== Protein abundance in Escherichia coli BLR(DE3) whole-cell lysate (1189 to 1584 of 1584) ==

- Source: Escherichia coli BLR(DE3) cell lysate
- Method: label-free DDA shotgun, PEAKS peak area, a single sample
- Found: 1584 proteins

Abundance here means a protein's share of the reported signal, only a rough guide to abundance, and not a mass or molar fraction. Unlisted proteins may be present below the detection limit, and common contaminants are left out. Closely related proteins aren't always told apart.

1189. yiiD – D-tyr-tRNA(Tyr) deacylase | 11 ppm
1190. rnt – ribonuclease T (RNase T) | 11 ppm
1191. phoQ – sensory histidine kinase in two-component regulatory system with PhoP | 11 ppm
1192. thiE – thiamine phosphate synthase (thiamine phosphate pyrophosphorylase) | 11 ppm
1193. nei – endonuclease VIII | 11 ppm
1194. glgB – 1 4-alpha-glucan branching enzyme | 11 ppm
1195. ruvA – component of RuvABC resolvasome regulatory subunit | 11 ppm
1196. hemN – coproporphyrinogen III oxidase SAM and NAD(P)H dependent oxygen-independent | 11 ppm
1197. tcdA – tRNA threonylcarbamoyladenosine dehydratase | 11 ppm
1198. nrdR – NrdR family transcriptional regulator | 11 ppm
1199. aas – fused 2-acylglycerophospho-ethanolamine acyl transferase/acyl-acyl carrier protein synthetase | 11 ppm
1200. eptB – KDO phosphoethanolamine transferase Ca(2+)-inducible | 10 ppm
1201. yhdE – Maf-like protein | 10 ppm
1202. ftsX – inner membrane putative ABC superfamily transporter permease | 10 ppm
1203. tyrA – fused chorismate mutase T/prephenate dehydrogenase | 10 ppm
1204. qorB – NAD(P)H:quinone oxidoreductase | 10 ppm
1205. yggW – HemN family putative oxidoreductase | 10 ppm
1206. rstA – response regulator of RstAB two-component system low Mg-responsive via PhoQP | 10 ppm
1207. pyrB – aspartate carbamoyltransferase catalytic subunit | 10 ppm
1208. ftsK – DNA translocase FtsK | 10 ppm
1209. nhaB – sodium:proton antiporter | 10 ppm
1210. pabC – aminodeoxychorismate lyase | 10 ppm
1211. cca – fused tRNA nucleotidyl transferase/2'3'-cyclic phosphodiesterase/2'nucleotidase and phosphatase | 10 ppm
1212. dnaE – DNA polymerase III subunit alpha | 10 ppm
1213. phoU – negative regulator of PhoR/PhoB two-component regulator | 10 ppm
1214. loiP – Phe-Phe periplasmic metalloprotease OM lipoprotein | 10 ppm
1215. ung – uracil-DNA-glycosylase | 10 ppm
1216. fadD – acyl-CoA synthetase (long-chain-fatty-acid--CoA ligase) | 10 ppm
1217. holB – DNA polymerase III subunit delta' | 10 ppm
1218. gabD – succinate-semialdehyde dehydrogenase I NADP-dependent | 10 ppm
1219. tesB – acyl-CoA thioesterase II | 9.9 ppm
1220. mak – fructokinase | 9.9 ppm
1221. CP020368.1_prot_ARH96164.1_383 – hypothetical protein | 9.9 ppm
1222. nuoH – NADH:ubiquinone oxidoreductase membrane subunit H | 9.9 ppm
1223. cutC – copper homeostasis protein | 9.9 ppm
1224. tolA – membrane anchored protein in TolA-TolQ-TolR complex | 9.9 ppm
1225. actP – acetate transporter | 9.9 ppm
1226. CP020368.1_prot_ARH96088.1_307 – transcriptional regulator | 9.9 ppm
1227. lysU – lysine--tRNA ligase heat inducible | 9.9 ppm
1228. puuR – repressor for the divergent puu operons putrescine inducible | 9.8 ppm
1229. waaF – ADP-heptose:LPS heptosyltransferase II | 9.8 ppm
1230. glnE – fused deadenylyltransferase/adenylyltransferase for glutamine synthetase | 9.7 ppm
1231. ylaC – putative uncharacterized protein YlaC | 9.7 ppm
1232. folB – dihydroneopterin aldolase and dihydroneopterin triphosphate 2'-epimerase | 9.7 ppm
1233. sbcB – exodeoxyribonuclease I | 9.5 ppm
1234. btuE – glutathione peroxidase | 9.5 ppm
1235. yggS – UPF0001 family protein PLP-binding | 9.3 ppm
1236. mtfA – anti-repressor for DgsA(Mlc) | 9.3 ppm
1237. bcsB – regulator of cellulose synthase cyclic di-GMP binding | 9.2 ppm
1238. dedD – membrane-anchored periplasmic protein involved inseptation | 9.2 ppm
1239. pyrD – dihydro-orotate oxidase FMN-linked | 9.1 ppm
1240. ybeY – rRNA maturation RNase YbeY | 9.1 ppm
1241. ubiC – chorismate--pyruvate lyase | 9.1 ppm
1242. csdA – cysteine sulfinate desulfinase | 9 ppm
1243. iaaA – Isoaspartyl peptidase | 8.9 ppm
1244. yggL – putative uncharacterized protein YggL | 8.9 ppm
1245. ubiB – ubiquinone biosynthesis protein UbiB | 8.9 ppm
1246. lgt – phosphatidylglycerol-prolipoprotein diacylglyceryl transferase | 8.9 ppm
1247. yciV – PHP domain protein | 8.8 ppm
1248. kdgK – 2-dehydro-3-deoxygluconokinase | 8.8 ppm
1249. deoR – deoxyribose-5-phosphate-inducible deoxyribose operon transcriptional repressor | 8.8 ppm
1250. lptG – lipopolysaccharide export ABC permease of the LptBFGC export complex | 8.8 ppm
1251. hisP – histidine/lysine/arginine/ornithine transporter subunit | 8.7 ppm
1252. yjtD – putative methyltransferase | 8.7 ppm
1253. moeB – molybdopterin-synthase adenylyltransferase MoeB | 8.7 ppm
1254. apaH – diadenosine tetraphosphatase | 8.7 ppm
1255. fdoH – formate dehydrogenase-O cytochrome b556 subunit | 8.6 ppm
1256. miaA – delta(2)-isopentenylpyrophosphate tRNA-adenosine transferase | 8.5 ppm
1257. ygjR – putative NAD(P)-dependent dehydrogenase | 8.5 ppm
1258. ydhQ – autotransporter adhesin-related protein | 8.4 ppm
1259. cydC – cysteine/glutathione ABC transporter ATP-binding protein/permease CydC | 8.4 ppm
1260. astA – arginine succinyltransferase | 8.3 ppm
1261. plsC – 1-acyl-sn-glycerol-3-phosphate acyltransferase | 8.2 ppm
1262. ogt – O-6-alkylguanine-DNA:cysteine-protein methyltransferase | 8.2 ppm
1263. frsA – esterase | 8.1 ppm
1264. fadI – beta-ketoacyl-CoA thiolase anaerobic subunit | 8.1 ppm
1265. yhaJ – LysR family putative transcriptional regulator | 8.1 ppm
1266. hdfR – flhDC operon transcriptional repressor | 8.1 ppm
1267. trkA – NAD-binding component of TrK potassium transporter | 8 ppm
1268. puuC – gamma-glutamyl-gamma-aminobutyraldehyde dehydrogenase | 7.9 ppm
1269. cysA – sulfate/thiosulfate transporter subunit | 7.9 ppm
1270. yrfF – inner membrane protein | 7.9 ppm
1271. speG – spermidine N1-acetyltransferase | 7.8 ppm
1272. cydD – thiol reductant ABC exporter subunit CydD | 7.8 ppm
1273. yejM – essential inner membrane DUF3413 domain-containing protein | 7.8 ppm
1274. cusR – DNA-binding response regulator CusR | 7.8 ppm
1275. zapD – cell division protein ZapD | 7.8 ppm
1276. ampD – 1 6-anhydro-N-acetylmuramyl-L-alanine amidase | 7.7 ppm
1277. sstT – sodium:serine/threonine symporter | 7.7 ppm
1278. fabR – transcriptional repressor of fabA and fabB | 7.7 ppm
1279. thiF – adenylyltransferase modifies ThiS C-terminus | 7.5 ppm
1280. dicA – putative regulator for DicB | 7.5 ppm
1281. yidR – putative uncharacterized protein YidR | 7.4 ppm
1282. ubiH – 2-octaprenyl-6-methoxyphenol hydroxylase FAD/NAD(P)-binding | 7.4 ppm
1283. zntR – zntA gene transcriptional activator | 7.4 ppm
1284. tnaA – tryptophanase/L-cysteine desulfhydrase PLP-dependent | 7.3 ppm
1285. nadR – trifunctional nicotinamide-nucleotide adenylyltransferase/ribosylnicotinamide kinase/transcriptional regulator NadR | 7.2 ppm
1286. ea8.5 – putative uncharacterized protein Ea8.5 | 7.1 ppm
1287. betA – oxygen-dependent choline dehydrogenase | 7.1 ppm
1288. rspR – transcriptional repressor for rspAB | 7.1 ppm
1289. qmcA – PHB domain membrane-anchored putative protease | 7 ppm
1290. cysC – adenosine 5'-phosphosulfate kinase | 7 ppm
1291. xseB – exodeoxyribonuclease 7 small subunit | 6.9 ppm
1292. nfo – endonuclease IV with intrinsic 3'-5' exonuclease activity | 6.9 ppm
1293. pspF – psp operon transcriptional activator | 6.9 ppm
1294. treR – trehalose 6-phosphate-inducible trehalose regulon transcriptional repressor | 6.8 ppm
1295. dkgB – 2 5-didehydrogluconate reductase B | 6.8 ppm
1296. dtd – BrkB family putative transporter inner membrane protein | 6.8 ppm
1297. yihW – putative sugar kinase | 6.7 ppm
1298. yghW – putative uncharacterized protein YghW | 6.7 ppm
1299. rsmE – 16S rRNA m(3)U1498 methyltransferase SAM-dependent | 6.6 ppm
1300. metF – 5 10-methylenetetrahydrofolate reductase | 6.6 ppm
1301. putP – proline:sodium symporter | 6.6 ppm
1302. mukF – chromosome condensin MukBEF kleisin-like subunit binds calcium | 6.5 ppm
1303. fruB – fused fructose-specific PTS enzymes: IIA component/HPr component | 6.5 ppm
1304. pcm – L-isoaspartate protein carboxylmethyltransferase type II | 6.4 ppm
1305. rbn – RNase BN tRNA processing enzyme | 6.4 ppm
1306. talA – transaldolase A | 6.4 ppm
1307. yqeF – short chain acyltransferase | 6.4 ppm
1308. pqiB – paraquat-inducible SoxRS-regulated MCE domain protein | 6.2 ppm
1309. yceM – oxidoreductase | 6.2 ppm
1310. yciA – acyl-CoA esterase | 6.1 ppm
1311. yhcM – putative AFG1-like family P-loop ATPase | 6 ppm
1312. uidA – beta-D-glucuronidase | 6 ppm
1313. puuB – gamma-glutamylputrescine oxidoreductase | 6 ppm
1314. lplA – lipoate-protein ligase A | 5.8 ppm
1315. sufC – SufBCD Fe-S cluster assembly scaffold protein ATP-binding protein | 5.8 ppm
1316. waaP – kinase that phosphorylates core heptose of lipopolysaccharide | 5.8 ppm
1317. yqjI – PadR family putative transcriptional regulator | 5.8 ppm
1318. xylA – D-xylose isomerase | 5.7 ppm
1319. gcvR – transcriptional repressor regulatory protein accessory to GcvA | 5.7 ppm
1320. yegU – putative uncharacterized protein YegU | 5.7 ppm
1321. murQ – N-acetylmuramic acid 6-phosphate (MurNAc-6-P) etherase | 5.7 ppm
1322. pspB – psp operon transcription co-activator | 5.6 ppm
1323. frdA – anaerobic fumarate reductase catalytic and NAD/flavoprotein subunit | 5.6 ppm
1324. epmB – EF-P-Lys34 lysylation protein | 5.5 ppm
1325. grcA – autonomous glycyl radical cofactor | 5.5 ppm
1326. dxr – 1-deoxy-D-xylulose-5-phosphate reductoisomerase | 5.4 ppm
1327. wbbB | 5.4 ppm
1328. ftsN – essential cell division protein | 5.4 ppm
1329. mug – G/U mismatch-specific DNA glycosylase | 5.4 ppm
1330. abgA – p-aminobenzoyl-glutamate hydrolase subunit A | 5.3 ppm
1331. coaD – pantetheine-phosphate adenylyltransferase | 5.3 ppm
1332. ubiJ – aerobic ubiquinone synthesis protein SCP2 familyprotein | 5.2 ppm
1333. ubiX – 3-octaprenyl-4-hydroxybenzoate carboxy-lyase | 5.2 ppm
1334. ybiV – sugar phosphatase | 5.2 ppm
1335. trmL – tRNA Leu mC34 mU34 2'-O-methyltransferase SAM-dependent | 5.2 ppm
1336. yebT – MCE domain protein | 5.2 ppm
1337. argR – L-arginine-responsive arginine metabolism regulontranscriptional regulator | 5.1 ppm
1338. astD – succinylglutamic semialdehyde dehydrogenase | 5.1 ppm
1339. entA – 2 3-dihydro-2 3-dihydroxybenzoate dehydrogenase | 5 ppm
1340. ydiU – putative uncharacterized protein YdiU | 5 ppm
1341. glgX – glycogen debranching enzyme | 5 ppm
1342. lysA – diaminopimelate decarboxylase PLP-binding | 5 ppm
1343. ytfB – putative uncharacterized protein YtfB | 5 ppm
1344. opgB – phosphoglycerol transferases I and II | 5 ppm
1345. mrdA – transpeptidase involved in peptidoglycan synthesis (penicillin-binding protein 2) | 4.9 ppm
1346. lpxM – myristoyl-acyl carrier protein (ACP)-dependent acyltransferase | 4.9 ppm
1347. sapA – antimicrobial peptide transport ABC transporter periplasmic binding protein | 4.8 ppm
1348. ybgJ – putative allophanate hydrolase subunit 1 | 4.8 ppm
1349. speC – ornithine decarboxylase constitutive | 4.7 ppm
1350. pabB – aminodeoxychorismate synthase subunit I | 4.7 ppm
1351. radA – DNA repair protein | 4.7 ppm
1352. tusA – mnm(5)-s(2)U34-tRNA 2-thiolation sulfurtransferase | 4.7 ppm
1353. bluR – repressor of blue light-responsive genes | 4.6 ppm
1354. gmr – cyclic-di-GMP phosphodiesterase | 4.6 ppm
1355. yceB – lipoprotein | 4.6 ppm
1356. rna – ribonuclease I | 4.6 ppm
1357. slmA – nucleoid occlusion factor anti-FtsZ division inhibitor | 4.6 ppm
1358. treB – trehalose-specific PTS enzyme: IIB and IIC component | 4.6 ppm
1359. yhfA – OsmC family protein | 4.5 ppm
1360. ydcY – putative uncharacterized protein YdcY | 4.5 ppm
1361. osmY – molecular chaperone OsmY | 4.5 ppm
1362. yecM – putative metal-binding enzyme | 4.5 ppm
1363. mlaC – ABC transporter maintaining OM lipid asymmetry periplasmic binding protein | 4.5 ppm
1364. ynjB – putative ABC superfamily transporter periplasmic-binding protein | 4.4 ppm
1365. dnaT – DNA biosynthesis protein (primosomal protein I) | 4.4 ppm
1366. uxaC – uronate isomerase | 4.4 ppm
1367. yahK – aldehyde reductase YahK | 4.4 ppm
1368. tauA – taurine ABC transporter substrate-binding protein | 4.4 ppm
1369. bisC – biotin sulfoxide reductase | 4.4 ppm
1370. artP – arginine ABC transporter ATP-binding protein ArtP | 4.4 ppm
1371. basS – sensory histidine kinase in two-component regulatory system with BasR | 4.4 ppm
1372. lpxL – lauryl-acyl carrier protein (ACP)-dependent acyltransferase | 4.3 ppm
1373. rpoE – RNA polymerase sigma E factor | 4.3 ppm
1374. topB – DNA topoisomerase III | 4.3 ppm
1375. lolC – lipoprotein-releasing system transmembrane protein | 4.3 ppm
1376. ygiB – putative uncharacterized protein YgiB | 4.3 ppm
1377. yeiE – putative DNA-binding transcriptional regulator | 4.1 ppm
1378. ispE – 4-(cytidine 5'-diphospho)-2-C-methyl-D-erythritol kinase | 4.1 ppm
1379. pncA – nicotinamidase/pyrazinamidase | 4.1 ppm
1380. pitA – phosphate transporter low-affinity | 4 ppm
1381. prkB – putative phosphoribulokinase | 4 ppm
1382. glrR – response regulator regulating glmY sRNA in two-component system with sensor protein GlrK | 4 ppm
1383. bhsA – biofilm cell surface and signaling protein | 4 ppm
1384. ptrB – protease II | 4 ppm
1385. mscK – mechanosensitive channel MscK | 4 ppm
1386. xseA – exonuclease VII large subunit | 4 ppm
1387. selA – L-selenocysteinyl-tRNA(Sec) synthase | 4 ppm
1388. yecE – putative uncharacterized protein YecE | 3.9 ppm
1389. tdk – thymidine kinase/deoxyuridine kinase | 3.8 ppm
1390. dnaG – DNA primase | 3.8 ppm
1391. pstB – phosphate ABC transporter ATP-binding protein | 3.8 ppm
1392. bioH – pimeloyl-ACP methyl ester carboxylesterase | 3.8 ppm
1393. ugpQ – glycerophosphodiester phosphodiesterase cytosolic | 3.8 ppm
1394. gldA – glycerol dehydrogenase NAD+ dependent | 3.7 ppm
1395. entE – 2 3-dihydroxybenzoate-AMP ligase | 3.6 ppm
1396. argA – amino acid N-acetyltransferase and inactive acetylglutamate kinase | 3.6 ppm
1397. recG – ATP-dependent DNA helicase | 3.6 ppm
1398. hiuH – hydroxyisourate hydrolase | 3.6 ppm
1399. grxA – glutaredoxin 1 redox coenzyme for ribonucleotidereductase (RNR1a) | 3.5 ppm
1400. prmC – N5-glutamine methyltransferase modifies release factors RF-1 and RF-2 | 3.5 ppm
1401. uvrB – excinuclease ABC subunit B | 3.4 ppm
1402. wrbA – NAD(P)H:quinone oxidoreductase | 3.4 ppm
1403. btuF – cobalamin-binding protein | 3.4 ppm
1404. degS – serine endoprotease periplasmic | 3.3 ppm
1405. yaeP – putative uncharacterized protein YaeP | 3.3 ppm
1406. pmrD – signal transduction protein PmrD | 3.2 ppm
1407. trpR – transcriptional repressor tryptophan-binding | 3.2 ppm
1408. ycfQ – repressor for BhsA | 3.1 ppm
1409. exbB – membrane spanning protein in TonB-ExbB-ExbD complex | 3 ppm
1410. ygiQ – Radical SAM superfamily protein | 3 ppm
1411. lnt – apolipoprotein N-acyltransferase | 3 ppm
1412. yeaO – putative uncharacterized protein YeaO | 3 ppm
1413. uidR – transcriptional repressor | 3 ppm
1414. malZ – maltodextrin glucosidase | 3 ppm
1415. ymdB – O-acetyl-ADP-ribose deacetylase | 3 ppm
1416. priA – primosome factor N' (replication factor Y) | 2.9 ppm
1417. waaQ – lipopolysaccharide core heptosyltransferase RfaQ | 2.9 ppm
1418. yciM – envelope integrity maintenance protein | 2.9 ppm
1419. yjjG – dUMP phosphatase | 2.8 ppm
1420. slyX – phage lysis protein | 2.8 ppm
1421. hsdR – endonuclease R Type I restriction enzyme | 2.8 ppm
1422. yggT – putative inner membrane protein | 2.8 ppm
1423. yeaY – Slp family lipoprotein RpoE-regulated | 2.8 ppm
1424. fadE – acyl-CoA dehydrogenase | 2.8 ppm
1425. yafC – LysR family transcriptional regulator | 2.8 ppm
1426. syd – SecY-interacting protein | 2.8 ppm
1427. alsR – D-allose-inducible als operon transcriptional repressor | 2.7 ppm
1428. dsbG – thiol:disulfide interchange protein DsbG | 2.7 ppm
1429. yceG – cell division protein YceG | 2.7 ppm
1430. pgpC – phosphatidylglycerophosphatase C membrane bound | 2.7 ppm
1431. slt – lytic murein transglycosylase soluble | 2.6 ppm
1432. rffH – glucose-1-phosphate thymidylyltransferase | 2.6 ppm
1433. nrdD – anaerobic ribonucleoside-triphosphate reductase | 2.6 ppm
1434. malF – maltose ABC transporter permease MalF | 2.6 ppm
1435. yaiL – putative uncharacterized protein YaiL | 2.5 ppm
1436. pka – protein lysine acetyltransferase | 2.5 ppm
1437. yncD – putative iron outer membrane transporter | 2.5 ppm
1438. yjhP – putative methyltransferase | 2.5 ppm
1439. entF – enterobactin synthase subunit F | 2.4 ppm
1440. dnaC – DNA biosynthesis protein | 2.4 ppm
1441. frdB – fumarate reductase (anaerobic) Fe-S subunit | 2.4 ppm
1442. CP020368.1_prot_ARH99266.1_3485 – lipopolysaccharide 1 3-galactosyltransferase | 2.4 ppm
1443. fadJ – enoyl-CoA hydratase/epimerase and isomerase/3-hydroxyacyl-CoA dehydrogenase | 2.4 ppm
1444. glnD – bifunctional uridylyltransferase/uridylyl-removing protein | 2.4 ppm
1445. thiL – thiamine-monophosphate kinase | 2.3 ppm
1446. ycgN – putative uncharacterized protein YcgN | 2.3 ppm
1447. cpxA – sensory histidine kinase in two-component regulatory system with CpxR | 2.2 ppm
1448. preT – dihydropyrimidine dehydrogenase NADH-dependent subunit N | 2.2 ppm
1449. nudC – NADH pyrophosphatase | 2.2 ppm
1450. ybiJ – putative uncharacterized protein YbiJ | 2.2 ppm
1451. queC – 7-cyano-7-deazaguanine synthase QueC | 2.2 ppm
1452. ybjQ – putative uncharacterized protein YbjQ | 2.2 ppm
1453. yehT – putative response regulator in two-component system with YehU | 2.2 ppm
1454. wecG – UDP-N-acetyl-D-mannosaminuronic acid transferase | 2.1 ppm
1455. ibpA – heat-shock protein IbpA | 2.1 ppm
1456. yjjA – putative uncharacterized protein YjjA | 2 ppm
1457. yoaA – putative ATP-dependent helicase DinG family | 2 ppm
1458. ygiS – putative inner membrane ABC superfamily transporter permease | 2 ppm
1459. metA – homoserine O-transsuccinylase | 2 ppm
1460. betT – choline transporter | 2 ppm
1461. yqjG – putative S-transferase | 1.9 ppm
1462. rsmF – 16S rRNA m(5)C1407 methyltransferase SAM-dependent | 1.9 ppm
1463. elaA – putative acyl-CoA transferase | 1.9 ppm
1464. ytfJ – putative transcriptional regulator | 1.9 ppm
1465. CP020368.1_prot_ARH96594.1_813 – hypothetical protein | 1.9 ppm
1466. birA – fused biotin- | 1.8 ppm
1467. ybeM – hydrolase YbeM | 1.8 ppm
1468. yafD – EEP domain-containing protein | 1.8 ppm
1469. rsxC – SoxR iron-sulfur cluster reduction factor subunit RsxC | 1.8 ppm
1470. rlmD – 23S rRNA m(5)U1939 methyltransferase SAM-dependent | 1.8 ppm
1471. dgt – deoxyguanosine triphosphate triphosphohydrolase | 1.8 ppm
1472. hemG – protoporphyrin oxidase flavoprotein | 1.7 ppm
1473. yphC – putative Zn-dependent NAD(P)-binding oxidoreductase | 1.7 ppm
1474. cyaA – adenylate cyclase | 1.7 ppm
1475. fbaB – fructose-bisphosphate aldolase class I | 1.7 ppm
1476. ybgC – acyl-CoA thioester hydrolase YbgC | 1.7 ppm
1477. yiaJ – transcriptional repressor of yiaK-S operon | 1.6 ppm
1478. livK – branched chain amino acid ABC transporter substrate-binding protein | 1.6 ppm
1479. trmN – tRNA1(Val) (adenine(37)-N6)-methyltransferase | 1.6 ppm
1480. fdhD – formate dehydrogenase formation protein | 1.6 ppm
1481. nlpI – lipoprotein involved in osmotic sensitivity and filamentation | 1.5 ppm
1482. sdaB – L-serine dehydratase 2 | 1.5 ppm
1483. astB – succinylarginine dihydrolase | 1.5 ppm
1484. yegH – putative uncharacterized protein YegH | 1.5 ppm
1485. mazG – nucleoside triphosphate pyrophosphohydrolase | 1.5 ppm
1486. recC – exonuclease V (RecBCD complex) gamma chain | 1.4 ppm
1487. nfi – endonuclease V | 1.4 ppm
1488. yfeS – putative uncharacterized protein YfeS | 1.4 ppm
1489. recD – exonuclease V (RecBCD complex) alpha chain | 1.4 ppm
1490. mraZ – division/cell wall cluster transcriptional repressor MraZ | 1.4 ppm
1491. gluQ – tRNA glutamyl-Q synthetase | 1.4 ppm
1492. nrdF – ribonucleoside-diphosphate reductase 2 beta subunit ferritin-like protein | 1.3 ppm
1493. sufS – cysteine desulfurase stimulated by SufE | 1.3 ppm
1494. nudB – dihydroneopterin triphosphate pyrophosphatase | 1.3 ppm
1495. ascG – asc operon transcriptional repressor | 1.3 ppm
1496. ddpA – D-ala-D-ala transporter subunit | 1.3 ppm
1497. pqiC – putative uncharacterized protein PqiC | 1.2 ppm
1498. mngR – transcriptional regulator | 1.2 ppm
1499. lptC – lipopolysaccharide export IM-tethered periplasmic protein of the LptBFGC export complex | 1.2 ppm
1500. priB – primosomal protein N | 1.2 ppm
1501. ulaR – transcriptional repressor for the L-ascorbate utilization (ula) divergent operon | 1.2 ppm
1502. CP020368.1_prot_ARH97704.1_1923 – phosphomannomutase | 1.2 ppm
1503. maa – maltose O-acetyltransferase | 1.2 ppm
1504. tauD – taurine dioxygenase | 1.2 ppm
1505. ldtD – murein L D-transpeptidase | 1.1 ppm
1506. srkA – Cpx stress response Thr/Ser protein kinase | 1.1 ppm
1507. moaC – molybdopterin biosynthesis protein C | 1.1 ppm
1508. yjcS – metallo-beta-lactamase superfamily protein | 1.1 ppm
1509. dusB – tRNA-dihydrouridine synthase B | 1.1 ppm
1510. clsA – cardiolipin synthase A | 1.1 ppm
1511. rnpA – protein C5 component of RNase P | 1.1 ppm
1512. yajO – aldo/keto reductase | 1 ppm
1513. malY – bifunctional beta-cystathionase PLP-dependent/ regulator of maltose regulon | 1 ppm
1514. yqiA – acyl CoA esterase | 1 ppm
1515. ebgR – transcriptional repressor | 1 ppm
1516. mutT – 8-oxo-dGTP diphosphatase | 1 ppm
1517. fruK – fructose-1-phosphate kinase | 0.98 ppm
1518. fepB – iron-enterobactin ABC transporter substrate-binding protein | 0.98 ppm
1519. glpC – anaerobic sn-glycerol-3-phosphate dehydrogenase C subunit 4Fe-4S iron-sulfur cluster | 0.97 ppm
1520. cirA – colicin IA outer membrane receptor and translocator | 0.93 ppm
1521. nrdE – ribonucleoside-diphosphate reductase 2 alpha subunit | 0.92 ppm
1522. gcvA – glycine cleavage system transcriptional activator | 0.9 ppm
1523. qseB – quorum sensing DNA-binding response regulator in two-component regulatory system with QseC | 0.89 ppm
1524. pabA – aminodeoxychorismate synthase subunit II | 0.89 ppm
1525. ydhJ – putative membrane fusion protein (MFP) of YdhJK efflux pump | 0.89 ppm
1526. CP020368.1_prot_ARH97780.1_1999 – hypothetical protein | 0.8 ppm
1527. sbcC – exonuclease SbcCD subunit C | 0.8 ppm
1528. mpaA – murein peptide amidase A | 0.78 ppm
1529. nanA – N-acetylneuraminate lyase | 0.75 ppm
1530. moaB – molybdenum cofactor biosynthesis protein B | 0.7 ppm
1531. sfsA – sugar fermentation stimulation protein SfsA | 0.68 ppm
1532. dsdA – D-serine dehydratase | 0.65 ppm
1533. barA – hybrid sensory histidine kinase in two-componentregulatory system with UvrY | 0.61 ppm
1534. ydfZ – selenoprotein YdfZ | 0.59 ppm
1535. rssA – putative patatin-like family phospholipase | 0.57 ppm
1536. cytR – anti-activator for CytR-CRP nucleoside utilization regulon | 0.57 ppm
1537. yedW – response regulator family protein | 0.53 ppm
1538. tatD – quality control of Tat-exported FeS proteins | 0.46 ppm
1539. rssB – PcnB-degradosome interaction factor | 0.46 ppm
1540. ygaP – putative uncharacterized protein YgaP | 0.45 ppm
1541. dauA – C4-dicarboxylic acid transporter | 0.45 ppm
1542. yfhM – bacterial alpha2-macroglobulin colonization factor ECAM | 0.45 ppm
1543. tamB – translocation and assembly module for autotransporter export inner membrane subunit | 0.45 ppm
1544. frlC – fructoselysine 3-epimerase | 0.44 ppm
1545. dnaQ – DNA polymerase III subunit epsilon | 0.43 ppm
1546. waaC – ADP-heptose:LPS heptosyl transferase I | 0.43 ppm
1547. yibQ – putative polysaccharide deacetylase | 0.42 ppm
1548. dinG – ATP-dependent helicase DinG | 0.42 ppm
1549. yedV – putative sensory kinase in two-component regulatory system with YedW | 0.41 ppm
1550. ybjD – ATP-dependent endonuclease | 0.4 ppm
1551. narG – nitrate reductase 1 alpha subunit | 0.4 ppm
1552. rimI – ribosomal-protein-S18-alanine N-acetyltransferase | 0.38 ppm
1553. nudI – nucleoside triphosphatase | 0.38 ppm
1554. garL – alpha-dehydro-beta-deoxy-D-glucarate aldolase | 0.37 ppm
1555. yegD – Hsp70 chaperone family protein | 0.34 ppm
1556. rep – DNA helicase and single-stranded DNA-dependent ATPase | 0.32 ppm
1557. yhiI – putative uncharacterized protein YhiI | 0.31 ppm
1558. cusS – two-component sensor histidine kinase CusS | 0.31 ppm
1559. cobT – nicotinate-nucleotide--dimethylbenzimidazole phosphoribosyltransferase | 0.31 ppm
1560. mtr – tryptophan transporter of high affinity | 0.3 ppm
1561. nikR – nickel-responsive transcriptional regulator NikR | 0.3 ppm
1562. pncB – nicotinate phosphoribosyltransferase | 0.29 ppm
1563. ydjF – putative DNA-binding transcriptional regulator | 0.28 ppm
1564. ybhK – putative NAD(P)-binding transferase | 0.26 ppm
1565. ldtE – murein L D-transpeptidase | 0.22 ppm
1566. pldB – lysophospholipase L2 | 0.22 ppm
1567. ychJ – putative uncharacterized protein YchJ | 0.2 ppm
1568. hybO – hydrogenase 2 small subunit | 0.2 ppm
1569. ratA – toxic UPF0083 family protein inhibitor of 70S ribosome formation | 0.19 ppm
1570. hemA – glutamyl-tRNA reductase | 0.19 ppm
1571. mobA – molybdopterin-guanine dinucleotide synthase | 0.18 ppm
1572. ftsL – cell division protein FtsL | 0.17 ppm
1573. bdcA – c-di-GMP-binding biofilm dispersal mediator protein | 0.15 ppm
1574. nudL – putative CoA pyrophosphohydrolase weak 3-phosphohydroxypyruvate phosphatase | 0.14 ppm
1575. yicN – putative uncharacterized protein YicN | 0.13 ppm
1576. yqfB – putative uncharacterized protein YqfB | 0.12 ppm
1577. ydcF – putative uncharacterized protein YdcF | 0.11 ppm
1578. holD – DNA polymerase III psi subunit | 0.1 ppm
1579. mdtA – multidrug efflux system subunit A | 0.084 ppm
1580. int – integrase | 0.072 ppm
1581. emtA – lytic murein endotransglycosylase E | 0.068 ppm
1582. CP020368.1_prot_ARH98409.1_2628 – putative ribose/galactose/methyl galactoside import ATP-binding protein 1 | 0.057 ppm
1583. ykgG – LutC family protein | 0.048 ppm
1584. napA – nitrate reductase periplasmic large subunit | 0.037 ppm